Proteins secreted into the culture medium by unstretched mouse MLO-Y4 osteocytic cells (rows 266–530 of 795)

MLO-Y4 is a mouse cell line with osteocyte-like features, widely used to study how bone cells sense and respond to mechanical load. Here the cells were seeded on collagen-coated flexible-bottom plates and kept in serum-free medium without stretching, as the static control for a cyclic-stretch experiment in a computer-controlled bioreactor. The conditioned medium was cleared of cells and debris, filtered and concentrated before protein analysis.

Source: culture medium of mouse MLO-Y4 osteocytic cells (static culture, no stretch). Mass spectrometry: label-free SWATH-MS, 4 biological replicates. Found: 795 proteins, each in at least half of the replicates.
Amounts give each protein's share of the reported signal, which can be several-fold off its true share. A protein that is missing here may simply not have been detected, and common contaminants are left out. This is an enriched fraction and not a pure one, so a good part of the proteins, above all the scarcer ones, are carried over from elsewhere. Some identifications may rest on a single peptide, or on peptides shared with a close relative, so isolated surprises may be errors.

266. Gbe1 [Q9D6Y9] | 520 ppm
267. Ube2k [P61087] | 510 ppm, annotated in: cytoplasm
268. Fasn [P19096] | 510 ppm, annotated in: cytoplasm and melanosome
269. Hmox1 [P14901] | 510 ppm, annotated in: endoplasmic reticulum
270. Cpe [Q00493] | 510 ppm, annotated in: cytoplasmic vesicle and secretory vesicle
271. Srm [Q64674] | 500 ppm
272. Lasp1 [Q61792] | 500 ppm, annotated in: cytoplasm and cell cortex
273. Ctsd [P18242] | 500 ppm, annotated in: lysosome and melanosome
274. Arpc4 [P59999] | 500 ppm, annotated in: cytoplasm and cytoskeleton
275. Pfas [Q5SUR0] | 500 ppm, annotated in: cytoplasm
276. Rars1 [Q9D0I9] | 500 ppm, annotated in: cytoplasm and cytosol
277. Atic [Q9CWJ9] | 500 ppm, annotated in: cytoplasm and cytosol
278. Esd [Q9R0P3] | 500 ppm, annotated in: cytoplasm and cytoplasmic vesicle
279. Park7 [Q99LX0] | 500 ppm, annotated in: cell membrane and cytoplasm
280. Ak2 [Q9WTP6] | 490 ppm, annotated in: mitochondrion
281. Tln1 [P26039] | 480 ppm, annotated in: cell projection and ruffle membrane
282. Gchfr [P99025] | 480 ppm, annotated in: nucleus and cytoplasm
283. Hspa5 [P20029] | 480 ppm, annotated in: endoplasmic reticulum and melanosome
284. Usp14 [Q9JMA1] | 470 ppm, annotated in: cytoplasm and cell membrane
285. Strap [Q9Z1Z2] | 470 ppm, annotated in: cytoplasm and nucleus
286. Arpc2 [Q9CVB6] | 460 ppm, annotated in: cytoplasm and cytoskeleton
287. Cct6a [P80317] | 460 ppm, annotated in: cytoplasm
288. Thop1 [Q8C1A5] | 460 ppm, annotated in: cytoplasm
289. Nutf2 [P61971] | 460 ppm, annotated in: cytoplasm and cytosol
290. Flnc [Q8VHX6] | 460 ppm, annotated in: cytoplasm and membrane
291. Capzb [P47757] | 450 ppm, annotated in: cytoplasm and cytoskeleton
292. Txndc17 [Q9CQM5] | 450 ppm, annotated in: cytoplasm
293. Ipo5 [Q8BKC5] | 450 ppm, annotated in: cytoplasm and nucleus
294. Psmd11 [Q8BG32] | 450 ppm
295. Acot7 [Q91V12] | 450 ppm, annotated in: cytoplasm and cytosol
296. Sgta [Q8BJU0] | 450 ppm, annotated in: cytoplasm and nucleus
297. Clstn1 [Q9EPL2] | 440 ppm, annotated in: postsynaptic cell membrane and endoplasmic reticulum
298. Dnpep [Q9Z2W0] | 440 ppm, annotated in: cytoplasm
299. Ppa1 [Q9D819] | 440 ppm, annotated in: cytoplasm
300. Rps16 [P14131] | 440 ppm, annotated in: cytoplasm and nucleus
301. Serpine1 [P22777] | 440 ppm, annotated in: secreted
302. Pcbp1 [P60335] | 440 ppm, annotated in: nucleus and cytoplasm
303. Rps28 [P62858] | 430 ppm, annotated in: cytoplasm and cytosol
304. Isg15 [Q64339] | 430 ppm, annotated in: cytoplasm and secreted
305. Anxa8 [O35640] | 430 ppm
306. Ig kappa chain V-V region MOPC 21 (P01634) | 430 ppm
307. Sdf4 [Q61112] | 430 ppm, annotated in: Golgi
308. Fkbp3 [Q62446] | 420 ppm, annotated in: nucleus
309. Psmd12 [Q9D8W5] | 420 ppm
310. F10 [O88947] | 420 ppm, annotated in: secreted
311. Cltc [Q68FD5] | 420 ppm, annotated in: cytoplasmic vesicle membrane and membrane
312. G3bp1 [P97855] | 420 ppm, annotated in: cytoplasm and cytosol
313. Gclm [O09172] | 420 ppm
314. Inhca [Q9DBD0] | 420 ppm, annotated in: secreted
315. Rdx [P26043] | 420 ppm, annotated in: cell membrane and cytoplasm
316. Apip [Q9WVQ5] | 420 ppm, annotated in: cytoplasm
317. Afm [O89020] | 420 ppm, annotated in: secreted
318. Cars1 [Q9ER72] | 420 ppm, annotated in: cytoplasm
319. Hexa [P29416] | 420 ppm, annotated in: lysosome
320. Gstm5 [P48774] | 420 ppm, annotated in: cytoplasm
321. Angptl2 [Q9R045] | 420 ppm, annotated in: secreted
322. Hsp90b1 [P08113] | 420 ppm, annotated in: endoplasmic reticulum and sarcoplasmic reticulum lumen
323. Hnrnpf [Q9Z2X1] | 410 ppm, annotated in: nucleus and nucleoplasm
324. Psme1 [P97371] | 410 ppm
325. Rab10 [P61027] | 410 ppm, annotated in: cytoplasmic vesicle membrane and Golgi
326. F13a1 [Q8BH61] | 410 ppm, annotated in: cytoplasm and secreted
327. Blmh [Q8R016] | 400 ppm, annotated in: cytoplasm and cytoplasmic granule
328. Cct2 [P80314] | 400 ppm, annotated in: cytoplasm
329. Cct3 [P80318] | 390 ppm, annotated in: cytoplasm
330. Lamc1 [P02468] | 390 ppm, annotated in: secreted and extracellular space
331. H2-D1 [P01899] | 390 ppm, annotated in: membrane
332. Lama4 [P97927] | 390 ppm, annotated in: secreted and extracellular space
333. Hnrnpk [P61979] | 390 ppm, annotated in: cytoplasm and nucleus
334. Uap1l1 [Q3TW96] | 390 ppm
335. Apex1 [P28352] | 390 ppm, annotated in: nucleus and nucleolus
336. Aldh2 [P47738] | 380 ppm, annotated in: mitochondrion
337. Hspg2 [Q05793] | 380 ppm, annotated in: secreted and extracellular space
338. Psmd6 [Q99JI4] | 380 ppm
339. Hnrnpa1 [P49312] | 380 ppm, annotated in: nucleus and cytoplasm
340. Btd [Q8CIF4] | 380 ppm, annotated in: secreted and extracellular space
341. Metrnl [Q8VE43] | 380 ppm, annotated in: secreted
342. Pitpna [P53810] | 380 ppm, annotated in: cytoplasm and nucleus
343. Arpc3 [Q9JM76] | 370 ppm, annotated in: cytoplasm and cytoskeleton
344. Epdr1 [Q99M71] | 370 ppm, annotated in: lysosome and secreted
345. Acyp1 [P56376] | 370 ppm
346. Eif6 [O55135] | 360 ppm, annotated in: cytoplasm and nucleus
347. Pdlim1 [O70400] | 360 ppm, annotated in: cytoplasm and cytoskeleton
348. Idh1 [O88844] | 360 ppm, annotated in: cytoplasm and cytosol
349. Gnpda1 [O88958] | 360 ppm, annotated in: cytoplasm
350. Col5a1 [O88207] | 360 ppm, annotated in: secreted and extracellular space
351. Cct7 [P80313] | 360 ppm, annotated in: cytoplasm
352. Fabp4 [P04117] | 360 ppm, annotated in: cytoplasm and nucleus
353. Kars1 [Q99MN1] | 360 ppm, annotated in: cytoplasm and cytosol
354. Gars1 [Q9CZD3] | 350 ppm, annotated in: cytoplasm and mitochondrion
355. Adss2 [P46664] | 350 ppm, annotated in: cytoplasm and mitochondrion
356. Lama5 [Q61001] | 350 ppm, annotated in: secreted and extracellular space
357. Stip1 [Q60864] | 350 ppm, annotated in: cytoplasm and nucleus
358. Fkbp4 [P30416] | 340 ppm, annotated in: cytoplasm and cytosol
359. Aars1 [Q8BGQ7] | 340 ppm, annotated in: cytoplasm and nucleus
360. Niban2 [Q8R1F1] | 340 ppm, annotated in: cytoplasm and cytosol
361. Glo1 [Q9CPU0] | 340 ppm
362. Rida [P52760] | 340 ppm, annotated in: cytoplasm and nucleus
363. Cpq [Q9WVJ3] | 340 ppm, annotated in: endoplasmic reticulum and Golgi
364. Snd1 [Q78PY7] | 340 ppm, annotated in: cytoplasm and nucleus
365. Uchl3 [Q9JKB1] | 340 ppm, annotated in: cytoplasm
366. Grn [P28798] | 340 ppm, annotated in: secreted and lysosome
367. Myh9 [Q8VDD5] | 340 ppm, annotated in: cytoplasm and cytoskeleton
368. Prep [Q9QUR6] | 330 ppm, annotated in: cytoplasm
369. Fam3c [Q91VU0] | 330 ppm, annotated in: secreted and cytoplasmic vesicle
370. Fkbp10 [Q61576] | 330 ppm, annotated in: endoplasmic reticulum
371. Lmnb1 [P14733] | 330 ppm, annotated in: nucleus
372. Sptbn1 [Q62261] | 320 ppm, annotated in: cytoplasm and cytoskeleton
373. Syncrip [Q7TMK9] | 320 ppm, annotated in: nucleus and nucleoplasm
374. Atox1 [O08997] | 320 ppm
375. Ak1 [Q9R0Y5] | 320 ppm, annotated in: cytoplasm
376. Cd44 [P15379] | 320 ppm, annotated in: cell membrane and cell projection
377. Htra1 [Q9R118] | 320 ppm, annotated in: cell membrane and secreted
378. Cct4 [P80315] | 320 ppm, annotated in: cytoplasm and melanosome
379. Emilin1 [Q99K41] | 320 ppm, annotated in: secreted and extracellular space
380. Cbr3 [Q8K354] | 320 ppm, annotated in: cytoplasm
381. Trnt1 [Q8K1J6] | 310 ppm, annotated in: mitochondrion and cytoplasm
382. C1ra [Q8CG16] | 310 ppm, annotated in: secreted and cell surface
383. Hint1 [P70349] | 310 ppm, annotated in: cytoplasm and nucleus
384. Psmd13 [Q9WVJ2] | 310 ppm
385. Fdps [Q920E5] | 310 ppm, annotated in: cytoplasm
386. Prkar1a [Q9DBC7] | 310 ppm, annotated in: cell membrane
387. C1s1 [Q8CG14] | 310 ppm, annotated in: secreted and cell surface
388. Sema7a [Q9QUR8] | 310 ppm, annotated in: cell membrane
389. Pafah1b1 [P63005] | 310 ppm, annotated in: cytoplasm and cytoskeleton
390. Tcn2 [O88968] | 310 ppm, annotated in: secreted
391. Vasn [Q9CZT5] | 310 ppm, annotated in: membrane
392. Pygl [Q9ET01] | 310 ppm, annotated in: cytoplasm and cytosol
393. Comp [Q9R0G6] | 310 ppm, annotated in: secreted and extracellular space
394. Dpp3 [Q99KK7] | 310 ppm, annotated in: cytoplasm and cytosol
395. Loxl3 [Q9Z175] | 310 ppm, annotated in: secreted and extracellular space
396. Dcps [Q9DAR7] | 300 ppm, annotated in: cytoplasm and nucleus
397. Uap1 [Q91YN5] | 300 ppm, annotated in: cytoplasm and cytosol
398. Myl12b [Q3THE2] | 300 ppm
399. Cth [Q8VCN5] | 300 ppm, annotated in: cytoplasm
400. Nmt1 [O70310] | 300 ppm, annotated in: cytoplasm and cytosol
401. Nasp [Q99MD9] | 300 ppm, annotated in: cytoplasm and nucleus
402. Pabpc1 [P29341] | 300 ppm, annotated in: cytoplasm and stress granule
403. Xpnpep1 [Q6P1B1] | 290 ppm, annotated in: cytoplasm and cytosol
404. Cct5 [P80316] | 290 ppm, annotated in: cytoplasm and cytoskeleton
405. Hsp90aa1 [P07901] | 290 ppm, annotated in: nucleus and cytoplasm
406. Cmpk1 [Q9DBP5] | 290 ppm, annotated in: nucleus and cytoplasm
407. Tsn [Q62348] | 290 ppm, annotated in: cytoplasm and nucleus
408. Ppil1 [Q9D0W5] | 290 ppm, annotated in: nucleus
409. Eif2s1 [Q6ZWX6] | 290 ppm, annotated in: cytoplasm and stress granule
410. Tpm1 [P58771] | 290 ppm, annotated in: cytoplasm and cytoskeleton
411. Ganab [Q8BHN3] | 290 ppm, annotated in: endoplasmic reticulum and Golgi
412. Cyrib [Q921M7] | 280 ppm, annotated in: membrane and mitochondrion
413. Sars1 [P26638] | 280 ppm, annotated in: cytoplasm and nucleus
414. Arpc1b [Q9WV32] | 280 ppm, annotated in: cytoplasm and cytoskeleton
415. Man2b1 [O09159] | 280 ppm, annotated in: lysosome
416. Ccdc39 [Q9D5Y1] | 280 ppm, annotated in: cytoplasm and cytoskeleton
417. Aprt [P08030] | 280 ppm, annotated in: cytoplasm
418. Gfus [P23591] | 280 ppm
419. Psph [Q99LS3] | 270 ppm, annotated in: cytoplasm and cytosol
420. Trim28 [Q62318] | 270 ppm, annotated in: nucleus
421. Lgmn [O89017] | 270 ppm, annotated in: lysosome
422. Arcn1 [Q5XJY5] | 270 ppm, annotated in: cytoplasm and Golgi
423. Psmd3 [P14685] | 270 ppm
424. Adsl [P54822] | 270 ppm
425. Vps35 [Q9EQH3] | 270 ppm, annotated in: cytoplasm and membrane
426. Txndc12 [Q9CQU0] | 270 ppm, annotated in: endoplasmic reticulum
427. Psmd5 [Q8BJY1] | 270 ppm
428. Psmd2 [Q8VDM4] | 270 ppm
429. Copb2 [O55029] | 270 ppm, annotated in: cytoplasm and cytosol
430. Ube2i [P63280] | 270 ppm, annotated in: nucleus and cytoplasm
431. Eif2s3x [Q9Z0N1] | 260 ppm, annotated in: cytoplasm and cytosol
432. Rps4x [P62702] | 260 ppm, annotated in: cytoplasm and nucleus
433. Tubb6 [Q922F4] | 260 ppm, annotated in: cytoplasm and cytoskeleton
434. Ywhah [P68510] | 260 ppm, annotated in: cytoplasm
435. Myof [Q69ZN7] | 260 ppm, annotated in: cell membrane and nucleus
436. Tcea1 [P10711] | 260 ppm, annotated in: nucleus
437. Idi1 [P58044] | 260 ppm, annotated in: peroxisome
438. Pdxk [Q8K183] | 260 ppm, annotated in: cytoplasm and cytosol
439. Tars1 [Q9D0R2] | 250 ppm, annotated in: cytoplasm
440. Cdv3 [Q4VAA2] | 250 ppm, annotated in: cytoplasm
441. Etf1 [Q8BWY3] | 250 ppm, annotated in: cytoplasm
442. Serpinb1a [Q9D154] | 250 ppm, annotated in: secreted and cytoplasm
443. Fkbp2 [P45878] | 250 ppm, annotated in: endoplasmic reticulum
444. Ptbp1 [P17225] | 250 ppm, annotated in: nucleus
445. Cant1 [Q8VCF1] | 240 ppm, annotated in: endoplasmic reticulum and Golgi
446. Eef1a2 [P62631] | 240 ppm, annotated in: endoplasmic reticulum
447. Trim32 [Q8CH72] | 240 ppm, annotated in: cytoplasm
448. Nes [Q6P5H2] | 240 ppm
449. Fth1 [P09528] | 240 ppm, annotated in: cytoplasm and cytoplasmic vesicle
450. Dctn1 [O08788] | 240 ppm, annotated in: cytoplasm and cytoskeleton
451. Rbmxl1 [Q91VM5] | 240 ppm, annotated in: nucleus
452. Ccbe1 [Q3MI99] | 240 ppm, annotated in: secreted
453. Pcmt1 [P23506] | 240 ppm, annotated in: cytoplasm and cytosol
454. Plod3 [Q9R0E1] | 230 ppm, annotated in: rough endoplasmic reticulum and endoplasmic reticulum
455. Pramel7 [Q810Y8] | 230 ppm
456. Cacybp [Q9CXW3] | 230 ppm, annotated in: nucleus and cytoplasm
457. Cops4 [O88544] | 230 ppm, annotated in: cytoplasm and nucleus
458. Npc2 [Q9Z0J0] | 220 ppm, annotated in: secreted and endoplasmic reticulum
459. Crk [Q64010] | 220 ppm, annotated in: cytoplasm and cell membrane
460. Rbbp7 [Q60973] | 220 ppm, annotated in: nucleus
461. Mydgf [Q9CPT4] | 210 ppm, annotated in: secreted and endoplasmic reticulum
462. Asah1 [Q9WV54] | 210 ppm, annotated in: lysosome and secreted
463. Sec23a [Q01405] | 210 ppm, annotated in: cytoplasmic vesicle and copii-coated vesicle membrane
464. Lsm3 [P62311] | 210 ppm, annotated in: nucleus
465. Galns [Q571E4] | 210 ppm, annotated in: lysosome
466. Hadh [Q61425] | 210 ppm, annotated in: mitochondrion and nucleus
467. Otub1 [Q7TQI3] | 210 ppm, annotated in: cytoplasm
468. Ap2b1 [Q9DBG3] | 210 ppm, annotated in: cell membrane and membrane
469. Man1a1 [P45700] | 210 ppm, annotated in: Golgi
470. Psmc3 [O88685] | 210 ppm, annotated in: cytoplasm and nucleus
471. Cp [Q61147] | 200 ppm, annotated in: secreted
472. Dcn [P28654] | 200 ppm, annotated in: secreted and extracellular space
473. Lcat [P16301] | 200 ppm, annotated in: secreted
474. Pafah1b2 [Q61206] | 200 ppm, annotated in: cytoplasm
475. Yars1 [Q91WQ3] | 200 ppm, annotated in: cytoplasm and nucleus
476. Ext1 [P97464] | 200 ppm, annotated in: Golgi and endoplasmic reticulum
477. Naxe [Q8K4Z3] | 200 ppm, annotated in: mitochondrion and secreted
478. Ruvbl2 [Q9WTM5] | 200 ppm, annotated in: nucleus and nucleoplasm
479. Psmd7 [P26516] | 200 ppm
480. Rbbp4 [Q60972] | 200 ppm, annotated in: nucleus and chromosome
481. Ada [P03958] | 190 ppm, annotated in: cell membrane and cell junction
482. Ybx1 [P62960] | 190 ppm, annotated in: cytoplasm and nucleus
483. Cnpy2 [Q9QXT0] | 190 ppm, annotated in: endoplasmic reticulum
484. Csf1 [P07141] | 190 ppm, annotated in: cell membrane and secreted
485. Vwa5a [Q99KC8] | 190 ppm
486. Magoh [P61327] | 190 ppm, annotated in: nucleus and cytoplasm
487. Pgm2 [Q7TSV4] | 190 ppm, annotated in: cytoplasm and cytosol
488. Rpl10a [P53026] | 190 ppm, annotated in: cytoplasm
489. Psme2 [P97372] | 190 ppm
490. Cnbp [P53996] | 190 ppm, annotated in: nucleus and cytoplasm
491. Cbx3 [P23198] | 190 ppm, annotated in: nucleus
492. Clic4 [Q9QYB1] | 190 ppm, annotated in: cytoplasm and cytoskeleton
493. Bcat1 [P24288] | 190 ppm, annotated in: cytoplasm
494. Rad23b [P54728] | 180 ppm, annotated in: nucleus and cytoplasm
495. Clta [O08585] | 180 ppm, annotated in: cytoplasmic vesicle membrane and membrane
496. Tuba4a [P68368] | 180 ppm, annotated in: cytoplasm and cytoskeleton
497. Capns1 [O88456] | 180 ppm, annotated in: cytoplasm and cell membrane
498. Acp1 [Q9D358] | 180 ppm, annotated in: cytoplasm
499. Map4 [P27546] | 180 ppm, annotated in: cytoplasm and cytoskeleton
500. Rplp0 [P14869] | 180 ppm, annotated in: nucleus and cytoplasm
501. Twf1 [Q91YR1] | 180 ppm, annotated in: cytoplasm and cytoskeleton
502. Psmd14 [O35593] | 180 ppm
503. Gbp1 [Q01514] | 180 ppm, annotated in: cytoplasmic vesicle membrane and Golgi
504. Col1a2 [Q01149] | 180 ppm, annotated in: secreted and extracellular space
505. Dstn [Q9R0P5] | 180 ppm
506. Pepd [Q11136] | 180 ppm
507. Angptl4 [Q9Z1P8] | 170 ppm, annotated in: secreted and extracellular space
508. Ezr [P26040] | 170 ppm, annotated in: apical cell membrane and cell projection
509. Bub3 [Q9WVA3] | 170 ppm, annotated in: nucleus and chromosome
510. Cse1l [Q9ERK4] | 170 ppm, annotated in: cytoplasm and nucleus
511. Tpp2 [Q64514] | 170 ppm, annotated in: cytoplasm and nucleus
512. Sptan1 [P16546] | 170 ppm, annotated in: cytoplasm and cytoskeleton
513. Ppp3ca [P63328] | 170 ppm, annotated in: cytoplasm and cell membrane
514. Zyx [Q62523] | 170 ppm, annotated in: cytoplasm and cytoskeleton
515. Serpinh1 [P19324] | 170 ppm, annotated in: endoplasmic reticulum
516. Ola1 [Q9CZ30] | 170 ppm, annotated in: cytoplasm and nucleus
517. Mapk1 [P63085] | 170 ppm, annotated in: cytoplasm and cytoskeleton
518. Atp6v1a [P50516] | 160 ppm, annotated in: cytoplasm and cytosol
519. Fbln5 [Q9WVH9] | 160 ppm, annotated in: secreted and extracellular space
520. Capza2 [P47754] | 160 ppm
521. Abracl [Q4KML4] | 160 ppm
522. Cap1 [P40124] | 160 ppm, annotated in: cell membrane
523. Eif3b [Q8JZQ9] | 160 ppm, annotated in: cytoplasm and stress granule
524. Emilin2 [Q8K482] | 160 ppm, annotated in: secreted and extracellular space
525. Lsm8 [Q6ZWM4] | 160 ppm, annotated in: nucleus
526. Rsu1 [Q01730] | 160 ppm
527. Xdh [Q00519] | 160 ppm, annotated in: cytoplasm and peroxisome
528. Capn2 [O08529] | 160 ppm, annotated in: cytoplasm and cell membrane
529. Olfml2b [Q3V1G4] | 160 ppm, annotated in: secreted
530. Rcc2 [Q8BK67] | 160 ppm, annotated in: nucleus and nucleolus